Homo sapiens MAPKAP1 (Target of rapamycin complex 2 subunit MAPKAP1) [Q9BPZ7]

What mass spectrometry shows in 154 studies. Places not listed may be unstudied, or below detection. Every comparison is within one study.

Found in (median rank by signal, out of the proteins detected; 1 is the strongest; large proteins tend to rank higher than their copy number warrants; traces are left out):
  cardiac organoids; rank 1900 of 6600 (1 study)
  luminal progenitor cells; rank 2100 of 5800 (1 study)
  HFFF-TERT fibroblasts (Homo sapiens with human cytomegalovirus); rank 2200 of 5800 (1 study)
  THP-1 macrophages; rank 2200 of 5900 (2 studies, 480 to 4000)
  lentoid bodies; rank 3000 of 8700 (1 study)
  peripheral blood leukemia cells; rank 2500 of 5700 (2 studies, 2200 to 2800)
  iPSC-derived macrophages; rank 3200 of 9100 (1 study)
  T-ALL cells; rank 3300 of 7500 (1 study)
  D283 Med cells; rank 3900 of 9600 (1 study)
  prefrontal cortex; rank 3700 of 8500 (1 study)
  SK-OV-3 cells; rank 2900 of 4800 (1 study)
  midbrain organoids; rank 3400 of 6300 (1 study)
  PSN1 cells; rank 4000 of 8900 (1 study)
  HFFF-TERT fibroblasts (Homo sapiens with Human betaherpesvirus 5); rank 3800 of 7800 (1 study)
  KM12 cells; rank 2800 of 4300 (1 study)
  LS1034 cells; rank 3900 of 7900 (1 study)
  blood neutrophils; rank 3200 of 5000 (1 study)
  THP-1 macrophages (Homo sapiens with Vaccinia virus); rank 3800 of 7200 (1 study)
  organotypic epidermis; rank 3700 of 6700 (1 study)
  SEM cells; rank 4100 of 8100 (1 study)
  HFFF2 cells; rank 3700 of 6700 (1 study)
  K562 cells; rank 3900 of 7200 (4 studies, 2600 to 5000)
  proximal tubular epithelial cells; rank 3700 of 6400 (1 study)
  cervical squamous cell carcinoma cells; rank 3700 of 6300 (1 study)
  fibroblasts; rank 3900 of 7000 (2 studies, 3300 to 4600)
  NCI-H660 cells; rank 4600 of 9500 (1 study)
  HCT116 cells; rank 4400 of 9000 (3 studies, 4100 to 6700)
  TIG-3 cells; rank 3900 of 6700 (1 study)
  MIA PaCa-2 cells; rank 4000 of 7000 (1 study)
  KM12SM cells; rank 3900 of 6700 (1 study)
  cancer-associated fibroblasts; rank 3800 of 6400 (1 study)
  BT-20 cells; rank 4400 of 8100 (1 study)
  KM12C cells; rank 4000 of 6800 (1 study)
  JJN-3 cells; rank 4500 of 8400 (1 study)
  induced pluripotent stem cells; rank 4800 of 9600 (3 studies, 4200 to 6300)
  HEK293 cells; rank 4300 of 7700 (9 studies, middle half 3700 to 4900)
  ARPE-19 cells; rank 4500 of 8300 (1 study)
  A375 cells; rank 4400 of 8000 (3 studies, 4100 to 5500)
  mesangial cells; rank 4100 of 6800 (1 study)
  Huh7 cells; rank 4700 of 9000 (4 studies, 3500 to 6000)
  cancer cell lines; rank 4100 of 6600 (1 study)
  MDA-MB-231 cells; rank 4900 of 9300 (5 studies, 2300 to 5800)
  A549 cells; rank 4600 of 8100 (7 studies, 1400 to 6200)
  retinal pigment epithelium; rank 4300 of 7100 (1 study)
  renal proximal tubular epithelial cells (Homo sapiens with BK polyomavirus); rank 4100 of 6400 (1 study)
  kidney tubular epithelial cells; rank 4900 of 9200 (1 study)
  Huh7 cells (Homo sapiens with MERS coronavirus); rank 4300 of 6900 (1 study)
  embryoid bodies; rank 5100 of 9500 (1 study)
  MCF7 and T47D cells; rank 4500 of 7400 (1 study)
  renal proximal tubular epithelial cells; rank 4200 of 6400 (1 study)
  SUM159PT cells; rank 3900 of 5600 (1 study)
  foreskin fibroblasts; rank 4900 of 9000 (1 study)
  LX-2 cells; rank 4500 of 7300 (2 studies, 4200 to 4700)
  prostate cancer cells; rank 5100 of 9600 (1 study)
  LM2 cells; rank 4500 of 7400 (1 study)
  HFFF2 cells (Homo sapiens with Human betaherpesvirus 5); rank 4300 of 6800 (1 study)
  SW620 cells; rank 4500 of 7300 (2 studies, 4400 to 4700)
  PC-3 cells; rank 5000 of 9000 (1 study)
  U2OS cells; rank 5100 of 9300 (2 studies, 3400 to 6800)
  SW480 cells; rank 4600 of 7400 (2 studies, 4100 to 5000)
  BT-549 cells; rank 4600 of 7500 (1 study)
  WM239A cells; rank 4600 of 7200 (1 study)
  kidney cortex; rank 4200 of 6200 (1 study)
  HepG2 cells; rank 4400 of 6800 (2 studies, 3300 to 5600)
  giant cell tumor of bone cells; rank 4500 of 7000 (1 study)
  NCI-H929 cells; rank 5000 of 8500 (1 study)
  fibroblasts (Homo sapiens with Murine respirovirus); rank 4600 of 7300 (1 study)
  embryonic stem cells; rank 5200 of 9000 (3 studies, 4700 to 6000)
  MCF7 cells; rank 4900 of 7800 (3 studies, 2000 to 5300)
  MM.1S cells; rank 5100 of 8300 (1 study)
  1321N1 cells; rank 5800 of 11000 (1 study)
  IMR-90 cells; rank 4800 of 7500 (1 study)
  fibroblasts (Homo sapiens with Human betaherpesvirus 5); rank 4700 of 6900 (1 study)
  skin organoid epidermis; rank 4700 of 7100 (1 study)
  glioblastoma cells; rank 5300 of 8700 (2 studies, 4900 to 5600)
  MDA-MB-468 cells; rank 5900 of 11000 (1 study)
  osteoblasts; rank 4800 of 7100 (1 study)
  hTERT RPE-1 cells; rank 4800 of 7100 (1 study)
  iPSC-derived astrocytes (Homo sapiens with JC polyomavirus); rank 5000 of 7600 (1 study)
  PANC-1 cells; rank 5000 of 7600 (2 studies, 4300 to 5600)
  LS180 cells; rank 6000 of 11000 (1 study)
  DAOY cells; rank 4800 of 7000 (1 study)
  bone marrow mesenchymal stem cells; rank 4800 of 7100 (1 study)
  lymphoma cell lines; rank 5500 of 9100 (1 study)
  osteosarcoma cells; rank 4900 of 7100 (1 study)
  SaOS-2 cells; rank 4800 of 7000 (1 study)
  melanoma cells; rank 5000 of 7400 (1 study)
  MCF10A cells; rank 5000 of 7400 (3 studies, 4900 to 6500)
  iPSC-derived dopaminergic neurons; rank 5500 of 8800 (1 study)
  LNCaP cells; rank 5500 of 8800 (1 study)
  NCI-H1975 cells; rank 5200 of 7900 (1 study)
  urothelial cells; rank 5200 of 7500 (1 study)
  Merkel cell carcinoma xenograft tumor (Homo sapiens with Mus musculus); rank 6200 of 11000 (1 study)
  Jurkat cells; rank 5500 of 8400 (2 studies, 4700 to 6200)
  cultured cancer cells; rank 5500 of 8300 (1 study)
  LPS141 cells; rank 5500 of 8200 (1 study)
  head and neck squamous cell carcinoma tumor; rank 5800 of 9200 (1 study)
  Flp-In 293 cells; rank 5300 of 7700 (1 study)
  urothelial cells (Homo sapiens with BK polyomavirus); rank 5300 of 7500 (1 study)
  HEK293T cells; rank 5800 of 9000 (4 studies, 2600 to 6800)
  SH-SY5Y cells; rank 6000 of 9400 (3 studies, 5800 to 6100)
  A549 cells (Homo sapiens with Influenza A virus); rank 5800 of 8800 (2 studies)
  HAP1 cells; rank 5700 of 8300 (2 studies, 5000 to 6500)
  T-REx-293 cells; rank 6000 of 8900 (1 study)
  SNU-C5 cells (Homo sapiens with Escherichia coli); rank 6200 of 9100 (1 study)
  colorectal tumor; rank 6700 of 10000 (1 study)
  iPSC-derived cardiomyocytes; rank 7200 of 11000 (1 study)

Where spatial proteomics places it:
  cytosol; NCI-H1975 cells, NCI-H2009 cells, NCI-H727 cells, SGBS adipocytes, SGBS preadipocytes
  cytosol, including cytoskeleton; HCC827 cells, NCI-H322 cells

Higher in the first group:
  20 µM E2 vs untreated — human BT474 breast cancer cells — 1.9-fold (n=4)
  polychromatophilic stage vs late basophilic stage — FACS-sorted erythroid cells from in vitro differentiation of human CD34+ hematopoietic stem and progenitor cells — 1.5-fold (n=4)
  gefitinib-resistant HCC827/GR vs parental HCC827 — human HCC827 lung adenocarcinoma cells — 1.6-fold (n=3)
  ATG12 knockout vs wild type — day-12 induced neurons derived from human H9 embryonic stem cells — 1.9-fold (n=3)
  day 60 vs day 5 of maturation, wild type — human iPSC-derived cardiomyocytes — 4.3-fold (n=3)
  day 60 vs day 5 of maturation, cTnC D65A mutant — human iPSC-derived cardiomyocytes — 9.5-fold (n=3)
  tamoxifen-resistant (TAMR) vs parental, both serum-starved and unstimulated — human MCF7 breast cancer cells — 1.6-fold (n=3)
  long-term estrogen-deprived (LTED) cells in their own estrogen-free medium vs parental cells in normal medium — human MCF7 breast cancer cells — 1.7-fold (n=3)
  tamoxifen-resistant (TAMR) cells with 4-hydroxytamoxifen vs parental cells in normal medium — human MCF7 breast cancer cells — 2-fold (n=3)
  long-term estrogen deprivation vs parental regular medium — human MCF7 breast cancer cells — 2.3-fold (n=3)
  hydroxychloroquine vs water control — human MIA PaCa-2 pancreatic cancer cells — quantified only in HCQ (n=3)
  MVA infection (12 h) vs mock-infected (12 h) — PMA-differentiated human THP-1 macrophages — 1.4-fold (n=2)
  MVA infection with cytosine arabinoside (12 h) vs mock-infected (12 h) — PMA-differentiated human THP-1 macrophages — 1.3-fold (n=2)

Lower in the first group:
  EBV infection (4 days) vs uninfected — primary B cells isolated from human peripheral blood and cultured — 1.3-fold (n=3)
  EBV infection (7 days) vs uninfected — primary B cells isolated from human peripheral blood and cultured — 1.3-fold (n=3)
  EBV infection (14 days) vs uninfected — primary B cells isolated from human peripheral blood and cultured — 1.3-fold (n=3)
  HCMV infection (72 h) vs mock, in wild-type cells — human HFF-1 foreskin fibroblasts — quantified only in WT mock 72h (n=4)
  DMAG-17 (3 days) vs untreated — proliferative early-passage human IMR90 lung fibroblasts — 1.7-fold (n=3)
  500 nM brequinar (7 days) vs DMSO — human PaTu-8902 pancreatic cancer cells — 1.5-fold (n=3)
  5 uM brequinar (24 h) vs DMSO — human PaTu-8988T pancreatic cancer cells — 1.3-fold (n=3)

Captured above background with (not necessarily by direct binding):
  CAR-BirA BioID vs control construct — streptavidin pull-downs from human 16HBE bronchial epithelial cells — quantified only in CAR-BirA (n=4)
  PLK1-3HA pull-down vs control pull-down — anti-HA pull-downs from human cultured cells arrested in mitosis with nocodazole and treated with BI-2536 — 5.7-fold (n=6)
  wild-type GCase pull-down vs empty vector control — anti-FLAG pull-downs from human Flp-In T-REx HEK293 cells inducibly expressing V5-FLAG-tagged GCase or empty vector — 3.8-fold (n=2)
  L444P GCase pull-down vs empty vector control — anti-FLAG pull-downs from human Flp-In T-REx HEK293 cells inducibly expressing V5-FLAG-tagged GCase or empty vector — 3.9-fold (n=2)
  EPHB6-BirA*-FLAG pull-down vs YFP-BirA*-FLAG control — streptavidin pull-downs from human Flp-In T-REx HEK293 cells expressing BirA* fusion proteins, treated with tetracycline and biotin — quantified only in EPHB6 bait (n=3)
  LYN-miniTurbo pull-down vs GFP-miniTurbo, both DMSO — streptavidin pull-downs of miniTurbo proximity labelling in human Flp-In T-REx 293 cells — 4.1-fold (n=3)
  EPHA2-BirA*-FLAG BioID vs YFP-BirA*-FLAG control — streptavidin pull-downs from human HEK293 T-REx cells expressing BirA*-FLAG fusions, induced with tetracycline and treated with biotin — quantified only in EPHA2 BioID (n=3)
  AS25 monobody pull-down vs HA4 Y87A control monobody pull-down — streptavidin pull-downs with biotinylated monobodies from human K562 cell lysate — quantified only in AS25 (n=3)
  GFP-PRICKLE1 pull-down vs GFP alone — anti-GFP pull-downs from human MDA-MB-231 breast cancer cells stably expressing GFP or GFP-PRICKLE1 — quantified only in GFP-PRICKLE1 (n=2)
  TYK2-TurboID vs TurboID-GFP-NES, both with IFN-α2 for 20 min — streptavidin pull-downs of biotinylated proteins from human MRC-5/hTERT lung fibroblasts expressing TurboID fusions — 12-fold (n=3)
  TYK2-TurboID vs TurboID-GFP-NES, both with IFN-α2 for 120 min — streptavidin pull-downs of biotinylated proteins from human MRC-5/hTERT lung fibroblasts expressing TurboID fusions — 6.6-fold (n=3)
  SLAP-Flag pull-down vs control pull-down — anti-Flag pull-downs from human SW620 colorectal cancer cells — 2.9-fold (n=3)

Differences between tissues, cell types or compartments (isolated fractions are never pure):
  nucleus vs cytosol, resting cells — Homo sapiens CD4+ T cells — 2.4-fold lower (n=3)
  membrane/organelle fraction vs cytosol, resting cells — Homo sapiens CD4+ T cells — 1.8-fold lower (n=3)
  skull vs vertebra — Homo sapiens — 1.9-fold higher (n=15)
  small extracellular vesicles vs cell lysate — human SW620 colorectal cancer cells — quantified only in SW620 sEV (n=3)

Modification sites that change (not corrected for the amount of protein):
  S185 phosphorylation (Q9BPZ7): 10% serum (10 min) vs untreated — human cardiac myocytes (HCM) in culture — 14-fold lower (n=4)
  S185 phosphorylation (Q9BPZ7): 10% serum (10 min) vs untreated — human HaCaT cells — 2.2-fold lower (n=4)
  S319 phosphorylation (Q9BPZ7): SCF (8 min) vs untreated — human skin-derived mast cells cultured from skin — quantified only in SCF 8 min (n=3)
  S319 phosphorylation (Q9BPZ7): SCF (30 min) vs untreated — human skin-derived mast cells cultured from skin — quantified only in SCF 30 min (n=3)
  S319 phosphorylation (Q9BPZ7): SCF (8 min) vs untreated — human skin-derived mast cells cultured from foreskin tissue — quantified only in SCF 8 min (n=3)
  S319 phosphorylation (Q9BPZ7): SCF (30 min) vs untreated — human skin-derived mast cells cultured from foreskin tissue — quantified only in SCF 30 min (n=3)
  S510 phosphorylation (Q9BPZ7): Salmonella infection (30 min) vs uninfected — human HCT116 cells — 1.8-fold higher (n=3)
  S510 phosphorylation (Q9BPZ7): USP7 inhibitor (2 h) vs untreated — human retinal pigment epithelial cells — 1.4-fold higher (n=3)
  S510 phosphorylation (Q9BPZ7): 2 µM rosiglitazone vs solvent control — differentiated human SGBS adipocytes at day 12 — 1.9-fold higher (n=4)
  S510 phosphorylation (Q9BPZ7): 4 days vs 0 min of differentiation — human pluripotent stem cells differentiating into cerebral organoids — 1.9-fold higher (n=4)
  S510 phosphorylation (Q9BPZ7): 8 days vs 0 min of differentiation — human pluripotent stem cells differentiating into cerebral organoids — 2.6-fold higher (n=4)
  S510 phosphorylation (Q9BPZ7): LB-100 (4 µM, 12 h) vs untreated — human SW-480 colorectal adenocarcinoma cells — 1.8-fold higher (n=4)